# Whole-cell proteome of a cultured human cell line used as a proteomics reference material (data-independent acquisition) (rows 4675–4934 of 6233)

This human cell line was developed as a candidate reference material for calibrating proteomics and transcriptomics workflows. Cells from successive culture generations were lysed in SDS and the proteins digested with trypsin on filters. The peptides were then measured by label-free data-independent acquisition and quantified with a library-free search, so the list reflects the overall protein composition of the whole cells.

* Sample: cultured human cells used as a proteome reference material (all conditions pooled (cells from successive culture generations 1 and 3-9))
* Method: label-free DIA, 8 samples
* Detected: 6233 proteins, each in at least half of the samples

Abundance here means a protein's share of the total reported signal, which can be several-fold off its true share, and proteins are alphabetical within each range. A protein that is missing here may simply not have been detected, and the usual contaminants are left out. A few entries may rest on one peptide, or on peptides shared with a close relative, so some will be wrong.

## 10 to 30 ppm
{"symbol": "A1CF", "protein name": "APOBEC1 complementation factor"}
{"symbol": "ABCB10", "protein name": "ATP-binding cassette sub-family B member 10, mitochondrial"}
{"symbol": "ABCB8", "protein name": "Mitochondrial potassium channel ATP-binding subunit"}
{"symbol": "ACAD8", "protein name": "Isobutyryl-CoA dehydrogenase, mitochondrial"}
{"symbol": "ADA", "protein name": "Adenosine deaminase"}
{"symbol": "AHCYL2", "protein name": "Adenosylhomocysteinase 3"}
{"symbol": "AKT1", "protein name": "RAC-alpha serine/threonine-protein kinase"}
{"symbol": "ALKBH2", "protein name": "DNA oxidative demethylase ALKBH2"}
{"symbol": "AMFR", "protein name": "E3 ubiquitin-protein ligase AMFR"}
{"symbol": "AMPD3", "protein name": "AMP deaminase 3"}
{"symbol": "ANAPC1", "protein name": "Anaphase-promoting complex subunit 1"}
{"symbol": "ANAPC4", "protein name": "Anaphase-promoting complex subunit 4"}
{"symbol": "ANKS4B", "protein name": "Ankyrin repeat and SAM domain-containing protein 4B"}
{"symbol": "ANTXR2", "protein name": "Anthrax toxin receptor 2"}
{"symbol": "AP1AR", "protein name": "AP-1 complex-associated regulatory protein"}
{"symbol": "ARAP1", "protein name": "Arf-GAP with Rho-GAP domain, ANK repeat and PH domain-containing protein 1"}
{"symbol": "ARHGEF10", "protein name": "Rho guanine nucleotide exchange factor 10"}
{"symbol": "ASDURF", "protein name": "ASNSD1 upstream open reading frame protein"}
{"symbol": "ATE1", "protein name": "Arginyl-tRNA--protein transferase 1"}
{"symbol": "ATF7IP", "protein name": "Activating transcription factor 7-interacting protein 1"}
{"symbol": "ATG12", "protein name": "Ubiquitin-like protein ATG12"}
{"symbol": "ATG13", "protein name": "Autophagy-related protein 13"}
{"symbol": "ATG4B", "protein name": "Cysteine protease ATG4B"}
{"symbol": "ATM", "protein name": "Serine-protein kinase ATM"}
{"symbol": "BICD2", "protein name": "Protein bicaudal D homolog 2"}
{"symbol": "BLOC1S5", "protein name": "Biogenesis of lysosome-related organelles complex 1 subunit 5"}
{"symbol": "BRD2", "protein name": "Bromodomain-containing protein 2"}
{"symbol": "BRD8", "protein name": "Bromodomain-containing protein 8"}
{"symbol": "C1orf43", "protein name": "Protein C1orf43"}
{"symbol": "CBS", "protein name": "Cystathionine beta-synthase"}
{"symbol": "CCDC97", "protein name": "Coiled-coil domain-containing protein 97"}
{"symbol": "CCNYL1", "protein name": "Cyclin-Y-like protein 1"}
{"symbol": "CD99L2", "protein name": "CD99 antigen-like protein 2"}
{"symbol": "CDK4", "protein name": "Cyclin-dependent kinase 4"}
{"symbol": "CDKAL1", "protein name": "Threonylcarbamoyladenosine tRNA methylthiotransferase"}
{"symbol": "CEBPZOS", "protein name": "Protein CEBPZOS"}
{"symbol": "CHCHD6", "protein name": "MICOS complex subunit MIC25"}
{"symbol": "CHD3", "protein name": "Chromodomain-helicase-DNA-binding protein 3"}
{"symbol": "CHUK", "protein name": "Inhibitor of nuclear factor kappa-B kinase subunit alpha"}
{"symbol": "CLMN", "protein name": "Calmin"}
{"symbol": "CMTM6", "protein name": "CKLF-like MARVEL transmembrane domain-containing protein 6"}
{"symbol": "CMTM8", "protein name": "CKLF-like MARVEL transmembrane domain-containing protein 8"}
{"symbol": "CNEP1R1", "protein name": "Nuclear envelope phosphatase-regulatory subunit 1"}
{"symbol": "CNOT11", "protein name": "CCR4-NOT transcription complex subunit 11"}
{"symbol": "CNOT4", "protein name": "CCR4-NOT transcription complex subunit 4"}
{"symbol": "CNOT8", "protein name": "CCR4-NOT transcription complex subunit 8"}
{"symbol": "COG4", "protein name": "Conserved oligomeric Golgi complex subunit 4"}
{"symbol": "COQ8B", "protein name": "Atypical kinase COQ8B, mitochondrial"}
{"symbol": "COX16", "protein name": "Cytochrome c oxidase assembly protein COX16 homolog, mitochondrial"}
{"symbol": "CRELD2", "protein name": "Protein disulfide isomerase CRELD2"}
{"symbol": "CRYZL1", "protein name": "Quinone oxidoreductase-like protein 1"}
{"symbol": "CWC25", "protein name": "Pre-mRNA-splicing factor CWC25 homolog"}
{"symbol": "CYHR1", "protein name": "Cysteine and histidine-rich protein 1"}
{"symbol": "CYRIA", "protein name": "CYFIP-related Rac1 interactor A"}
{"symbol": "DENND4C", "protein name": "DENN domain-containing protein 4C"}
{"symbol": "DOCK5", "protein name": "Dedicator of cytokinesis protein 5"}
{"symbol": "EEIG1", "protein name": "Early estrogen-induced gene 1 protein"}
{"symbol": "EFR3A", "protein name": "Protein EFR3 homolog A"}
{"symbol": "EGLN1", "protein name": "Egl nine homolog 1"}
{"symbol": "EIF1AD", "protein name": "Probable RNA-binding protein EIF1AD"}
{"symbol": "ELOA", "protein name": "Elongin-A"}
{"symbol": "ENOSF1", "protein name": "Mitochondrial enolase superfamily member 1"}
{"symbol": "ERCC3", "protein name": "General transcription and DNA repair factor IIH helicase/translocase subunit XPB"}
{"symbol": "FAM241B", "protein name": "Protein FAM241B"}
{"symbol": "FBXO22", "protein name": "F-box only protein 22"}
{"symbol": "FBXO7", "protein name": "F-box only protein 7"}
{"symbol": "FDXR", "protein name": "NADPH:adrenodoxin oxidoreductase, mitochondrial"}
{"symbol": "FKBP14", "protein name": "Peptidyl-prolyl cis-trans isomerase FKBP14"}
{"symbol": "FKBP8", "protein name": "Peptidyl-prolyl cis-trans isomerase FKBP8"}
{"symbol": "FLCN", "protein name": "Folliculin"}
{"symbol": "FNBP4", "protein name": "Formin-binding protein 4"}
{"symbol": "GCC2", "protein name": "GRIP and coiled-coil domain-containing protein 2"}
{"symbol": "GEMIN2", "protein name": "Gem-associated protein 2"}
{"symbol": "GGA2", "protein name": "ADP-ribosylation factor-binding protein GGA2"}
{"symbol": "GPATCH8", "protein name": "G patch domain-containing protein 8"}
{"symbol": "GPD1", "protein name": "Glycerol-3-phosphate dehydrogenase [NAD(+)], cytoplasmic"}
{"symbol": "GRAMD1A", "protein name": "Protein Aster-A"}
{"symbol": "HAUS5", "protein name": "HAUS augmin-like complex subunit 5"}
{"symbol": "HELZ", "protein name": "Probable helicase with zinc finger domain"}
{"symbol": "HJURP", "protein name": "Holliday junction recognition protein"}
{"symbol": "HMGCS1", "protein name": "Hydroxymethylglutaryl-CoA synthase, cytoplasmic"}
{"symbol": "IGFBP2", "protein name": "Insulin-like growth factor-binding protein 2"}
{"symbol": "INSR", "protein name": "Insulin receptor"}
{"symbol": "INTS4", "protein name": "Integrator complex subunit 4"}
{"symbol": "INTS7", "protein name": "Integrator complex subunit 7"}
{"symbol": "INTS8", "protein name": "Integrator complex subunit 8"}
{"symbol": "IQSEC2", "protein name": "IQ motif and SEC7 domain-containing protein 2"}
{"symbol": "ITFG1", "protein name": "T-cell immunomodulatory protein"}
{"symbol": "ITFG2", "protein name": "KICSTOR complex protein ITFG2"}
{"symbol": "ITM2C", "protein name": "Integral membrane protein 2C"}
{"symbol": "JUNB", "protein name": "Transcription factor JunB"}
{"symbol": "KAT7", "protein name": "Histone acetyltransferase KAT7"}
{"symbol": "KCTD5", "protein name": "BTB/POZ domain-containing protein KCTD5"}
{"symbol": "KDELR3", "protein name": "ER lumen protein-retaining receptor 3"}
{"symbol": "KDM6A", "protein name": "Lysine-specific demethylase 6A"}
{"symbol": "KIAA1143", "protein name": "Uncharacterized protein KIAA1143"}
{"symbol": "KIF1B", "protein name": "Kinesin-like protein KIF1B"}
{"symbol": "KIF20A", "protein name": "Kinesin-like protein KIF20A"}
{"symbol": "KLHDC4", "protein name": "Kelch domain-containing protein 4"}
{"symbol": "KPTN", "protein name": "KICSTOR complex protein kaptin"}
{"symbol": "LAGE3", "protein name": "EKC/KEOPS complex subunit LAGE3"}
{"symbol": "LIN9", "protein name": "Protein lin-9 homolog"}
{"symbol": "LONP2", "protein name": "Lon protease homolog 2, peroxisomal"}
{"symbol": "LPCAT2", "protein name": "Lysophosphatidylcholine acyltransferase 2"}
{"symbol": "LYSMD2", "protein name": "LysM and putative peptidoglycan-binding domain-containing protein 2"}
{"symbol": "MAP7D1", "protein name": "MAP7 domain-containing protein 1"}
{"symbol": "MCFD2", "protein name": "Multiple coagulation factor deficiency protein 2"}
{"symbol": "MED17", "protein name": "Mediator of RNA polymerase II transcription subunit 17"}
{"symbol": "MEN1", "protein name": "Menin"}
{"symbol": "MFN1", "protein name": "Mitofusin-1"}
{"symbol": "MFSD10", "protein name": "Major facilitator superfamily domain-containing protein 10"}
{"symbol": "MGAT1", "protein name": "Alpha-1,3-mannosyl-glycoprotein 2-beta-N-acetylglucosaminyltransferase"}
{"symbol": "MICAL1", "protein name": "[F-actin]-monooxygenase MICAL1"}
{"symbol": "MICAL3", "protein name": "[F-actin]-monooxygenase MICAL3"}
{"symbol": "MINPP1", "protein name": "Multiple inositol polyphosphate phosphatase 1"}
{"symbol": "MLH1", "protein name": "DNA mismatch repair protein Mlh1"}
{"symbol": "MNS1", "protein name": "Meiosis-specific nuclear structural protein 1"}
{"symbol": "MOCS3", "protein name": "Adenylyltransferase and sulfurtransferase MOCS3"}
{"symbol": "MORC2", "protein name": "ATPase MORC2"}
{"symbol": "MRPL42", "protein name": "Large ribosomal subunit protein mL42"}
{"symbol": "MRPS12", "protein name": "Small ribosomal subunit protein uS12m"}
{"symbol": "MSH3", "protein name": "DNA mismatch repair protein Msh3"}
{"symbol": "MT-ND6", "protein name": "NADH-ubiquinone oxidoreductase chain 6"}
{"symbol": "MTMR1", "protein name": "Phosphatidylinositol-3-phosphate phosphatase MTMR1"}
{"symbol": "NCAPG2", "protein name": "Condensin-2 complex subunit G2"}
{"symbol": "NCOA4", "protein name": "Nuclear receptor coactivator 4"}
{"symbol": "NDUFA6", "protein name": "NADH dehydrogenase [ubiquinone] 1 alpha subcomplex subunit 6"}
{"symbol": "NDUFAF5", "protein name": "Arginine-hydroxylase NDUFAF5, mitochondrial"}
{"symbol": "NDUFS6", "protein name": "NADH dehydrogenase [ubiquinone] iron-sulfur protein 6, mitochondrial"}
{"symbol": "NF1", "protein name": "Neurofibromin"}
{"symbol": "NFKBIB", "protein name": "NF-kappa-B inhibitor beta"}
{"symbol": "NFX1", "protein name": "Transcriptional repressor NF-X1"}
{"symbol": "NME6", "protein name": "Nucleoside diphosphate kinase 6"}
{"symbol": "NOL12", "protein name": "Nucleolar protein 12"}
{"symbol": "OCC1", "protein name": "Overexpressed in colon carcinoma 1 protein"}
{"symbol": "OGFOD1", "protein name": "Prolyl 3-hydroxylase OGFOD1"}
{"symbol": "OMA1", "protein name": "Metalloendopeptidase OMA1, mitochondrial"}
{"symbol": "OPTN", "protein name": "Optineurin"}
{"symbol": "OSBPL11", "protein name": "Oxysterol-binding protein-related protein 11"}
{"symbol": "OXSM", "protein name": "3-oxoacyl-[acyl-carrier-protein] synthase, mitochondrial"}
{"symbol": "PANK4", "protein name": "4'-phosphopantetheine phosphatase"}
{"symbol": "PARL", "protein name": "Presenilin-associated rhomboid-like protein, mitochondrial"}
{"symbol": "PARP14", "protein name": "Protein mono-ADP-ribosyltransferase PARP14"}
{"symbol": "PCCB", "protein name": "Propionyl-CoA carboxylase beta chain, mitochondrial"}
{"symbol": "PDE4DIP", "protein name": "Myomegalin"}
{"symbol": "PDK3", "protein name": "[Pyruvate dehydrogenase (acetyl-transferring)] kinase isozyme 3, mitochondrial"}
{"symbol": "PEX16", "protein name": "Peroxisomal membrane protein PEX16"}
{"symbol": "PHF23", "protein name": "PHD finger protein 23"}
{"symbol": "PHRF1", "protein name": "PHD and RING finger domain-containing protein 1"}
{"symbol": "PIGG", "protein name": "GPI ethanolamine phosphate transferase 2, catalytic subunit"}
{"symbol": "PIP4P1", "protein name": "Type 1 phosphatidylinositol 4,5-bisphosphate 4-phosphatase"}
{"symbol": "PLCB1", "protein name": "1-phosphatidylinositol 4,5-bisphosphate phosphodiesterase beta-1"}
{"symbol": "PLSCR4", "protein name": "Phospholipid scramblase 4"}
{"symbol": "PMS2P11", "protein name": "Putative postmeiotic segregation increased 2-like protein 11"}
{"symbol": "POFUT2", "protein name": "GDP-fucose protein O-fucosyltransferase 2"}
{"symbol": "POLG", "protein name": "DNA polymerase subunit gamma-1"}
{"symbol": "POLR2F", "protein name": "DNA-directed RNA polymerases I, II, and III subunit RPABC2"}
{"symbol": "POLR2I", "protein name": "DNA-directed RNA polymerase II subunit RPB9"}
{"symbol": "POM121C", "protein name": "Nuclear envelope pore membrane protein POM 121C"}
{"symbol": "PPM1H", "protein name": "Protein phosphatase 1H"}
{"symbol": "PPP1R9A", "protein name": "Neurabin-1"}
{"symbol": "PPP2R1B", "protein name": "Serine/threonine-protein phosphatase 2A 65 kDa regulatory subunit A beta isoform"}
{"symbol": "PPT1", "protein name": "Palmitoyl-protein thioesterase 1"}
{"symbol": "PRAF2", "protein name": "PRA1 family protein 2"}
{"symbol": "PREPL", "protein name": "Prolyl endopeptidase-like"}
{"symbol": "PRXL2B", "protein name": "Prostamide/prostaglandin F synthase"}
{"symbol": "PTBP2", "protein name": "Polypyrimidine tract-binding protein 2"}
{"symbol": "PTPN9", "protein name": "Tyrosine-protein phosphatase non-receptor type 9"}
{"symbol": "PTPRA", "protein name": "Receptor-type tyrosine-protein phosphatase alpha"}
{"symbol": "RABGGTA", "protein name": "Geranylgeranyl transferase type-2 subunit alpha"}
{"symbol": "RALGAPA2", "protein name": "Ral GTPase-activating protein subunit alpha-2"}
{"symbol": "RB1CC1", "protein name": "RB1-inducible coiled-coil protein 1"}
{"symbol": "RBM6", "protein name": "RNA-binding protein 6"}
{"symbol": "RBM7", "protein name": "RNA-binding protein 7"}
{"symbol": "REPIN1", "protein name": "DNA-binding protein REPIN1"}
{"symbol": "RFK", "protein name": "Riboflavin kinase"}
{"symbol": "RINT1", "protein name": "RAD50-interacting protein 1"}
{"symbol": "RNF115", "protein name": "E3 ubiquitin-protein ligase RNF115"}
{"symbol": "RNF25", "protein name": "E3 ubiquitin-protein ligase RNF25"}
{"symbol": "RPP25L", "protein name": "Ribonuclease P protein subunit p25-like protein"}
{"symbol": "RPS4Y1", "protein name": "Small ribosomal subunit protein eS4, Y isoform 1"}
{"symbol": "RPS6KA1", "protein name": "Ribosomal protein S6 kinase alpha-1"}
{"symbol": "RPS6KB1", "protein name": "Ribosomal protein S6 kinase beta-1"}
{"symbol": "RPUSD3", "protein name": "Mitochondrial mRNA pseudouridine synthase RPUSD3"}
{"symbol": "RXRA", "protein name": "Retinoic acid receptor RXR-alpha"}
{"symbol": "SCAF1", "protein name": "Splicing factor, arginine/serine-rich 19"}
{"symbol": "SEC14L2", "protein name": "SEC14-like protein 2"}
{"symbol": "SGTB", "protein name": "Small glutamine-rich tetratricopeptide repeat-containing protein beta"}
{"symbol": "SIRT6", "protein name": "NAD-dependent protein deacylase sirtuin-6"}
{"symbol": "SLBP", "protein name": "Histone RNA hairpin-binding protein"}
{"symbol": "SLC1A4", "protein name": "Neutral amino acid transporter A"}
{"symbol": "SLC26A11", "protein name": "Sodium-independent sulfate anion transporter"}
{"symbol": "SLC29A3", "protein name": "Equilibrative nucleoside transporter 3"}
{"symbol": "SLC30A6", "protein name": "Zinc transporter 6"}
{"symbol": "SLMAP", "protein name": "Sarcolemmal membrane-associated protein"}
{"symbol": "SLU7", "protein name": "Pre-mRNA-splicing factor SLU7"}
{"symbol": "SMG1", "protein name": "Serine/threonine-protein kinase SMG1"}
{"symbol": "SNX18", "protein name": "Sorting nexin-18"}
{"symbol": "SNX30", "protein name": "Sorting nexin-30"}
{"symbol": "SPC24", "protein name": "Kinetochore protein Spc24"}
{"symbol": "SPECC1", "protein name": "Cytospin-B"}
{"symbol": "STK25", "protein name": "Serine/threonine-protein kinase 25"}
{"symbol": "STXBP5", "protein name": "Syntaxin-binding protein 5"}
{"symbol": "SUGP1", "protein name": "SURP and G-patch domain-containing protein 1"}
{"symbol": "TAB1", "protein name": "TGF-beta-activated kinase 1 and MAP3K7-binding protein 1"}
{"symbol": "TAF10", "protein name": "Transcription initiation factor TFIID subunit 10"}
{"symbol": "TAF6", "protein name": "Transcription initiation factor TFIID subunit 6"}
{"symbol": "TAF8", "protein name": "Transcription initiation factor TFIID subunit 8"}
{"symbol": "TAGLN3", "protein name": "Transgelin-3"}
{"symbol": "TANC1", "protein name": "Protein TANC1"}
{"symbol": "TBC1D7", "protein name": "TBC1 domain family member 7"}
{"symbol": "TBC1D8B", "protein name": "TBC1 domain family member 8B"}
{"symbol": "TGFB1", "protein name": "Transforming growth factor beta-1 proprotein"}
{"symbol": "TGFBR2", "protein name": "TGF-beta receptor type-2"}
{"symbol": "TJAP1", "protein name": "Tight junction-associated protein 1"}
{"symbol": "TMED1", "protein name": "Transmembrane emp24 domain-containing protein 1"}
{"symbol": "TMEM126B", "protein name": "Complex I assembly factor TMEM126B, mitochondrial"}
{"symbol": "TMEM135", "protein name": "Transmembrane protein 135"}
{"symbol": "TMEM223", "protein name": "Transmembrane protein 223"}
{"symbol": "TMUB2", "protein name": "Transmembrane and ubiquitin-like domain-containing protein 2"}
{"symbol": "TNFRSF1A", "protein name": "Tumor necrosis factor receptor superfamily member 1A"}
{"symbol": "TNPO2", "protein name": "Transportin-2"}
{"symbol": "TOP3A", "protein name": "DNA topoisomerase 3-alpha"}
{"symbol": "TRABD", "protein name": "TraB domain-containing protein"}
{"symbol": "TRAPPC12", "protein name": "Trafficking protein particle complex subunit 12"}
{"symbol": "TRAPPC6B", "protein name": "Trafficking protein particle complex subunit 6B"}
{"symbol": "TRIM32", "protein name": "E3 ubiquitin-protein ligase TRIM32"}
{"symbol": "TRIM33", "protein name": "E3 ubiquitin-protein ligase TRIM33"}
{"symbol": "TSC2", "protein name": "Tuberin"}
{"symbol": "TSPAN14", "protein name": "Tetraspanin-14"}
{"symbol": "TSTD1", "protein name": "Thiosulfate:glutathione sulfurtransferase"}
{"symbol": "TVP23B", "protein name": "Golgi apparatus membrane protein TVP23 homolog B"}
{"symbol": "UBAC1", "protein name": "Ubiquitin-associated domain-containing protein 1"}
{"symbol": "UBAP1", "protein name": "Ubiquitin-associated protein 1"}
{"symbol": "UBE2J1", "protein name": "Ubiquitin-conjugating enzyme E2 J1"}
{"symbol": "UBXN6", "protein name": "UBX domain-containing protein 6"}
{"symbol": "UPF2", "protein name": "Regulator of nonsense transcripts 2"}
{"symbol": "UPRT", "protein name": "Uracil phosphoribosyltransferase homolog"}
{"symbol": "USH1C", "protein name": "Harmonin"}
{"symbol": "USP12/USP46", "protein name": "Ubiquitin carboxyl-terminal hydrolase 12"}
{"symbol": "USP19", "protein name": "Ubiquitin carboxyl-terminal hydrolase 19"}
{"symbol": "UVRAG", "protein name": "UV radiation resistance-associated gene protein"}
{"symbol": "WDR45", "protein name": "WD repeat domain phosphoinositide-interacting protein 4"}
{"symbol": "WDR62", "protein name": "WD repeat-containing protein 62"}
{"symbol": "WDR81", "protein name": "WD repeat-containing protein 81"}
{"symbol": "WDR91", "protein name": "WD repeat-containing protein 91"}
{"symbol": "XPR1", "protein name": "Solute carrier family 53 member 1"}
{"symbol": "ZC2HC1A", "protein name": "Zinc finger C2HC domain-containing protein 1A"}
{"symbol": "ZC3H7B", "protein name": "Zinc finger CCCH domain-containing protein 7B"}
{"symbol": "ZFYVE21", "protein name": "Zinc finger FYVE domain-containing protein 21"}
{"symbol": "ZGPAT", "protein name": "Zinc finger CCCH-type with G patch domain-containing protein"}
{"symbol": "ZKSCAN1", "protein name": "Zinc finger protein with KRAB and SCAN domains 1"}
{"symbol": "ZMYM3", "protein name": "Zinc finger MYM-type protein 3"}
{"symbol": "ZNF346", "protein name": "Zinc finger protein 346"}
{"symbol": "ZNF579", "protein name": "Zinc finger protein 579"}
{"symbol": "ZNF787", "protein name": "Zinc finger protein 787"}
{"symbol": "ZNG1B/ZNG1A", "protein name": "Zinc-regulated GTPase metalloprotein activator 1B"}
{"symbol": "ZNRF2", "protein name": "E3 ubiquitin-protein ligase ZNRF2"}
{"symbol": "ZWILCH", "protein name": "Protein zwilch homolog"}
{"symbol": "ZZEF1", "protein name": "Zinc finger ZZ-type and EF-hand domain-containing protein 1"}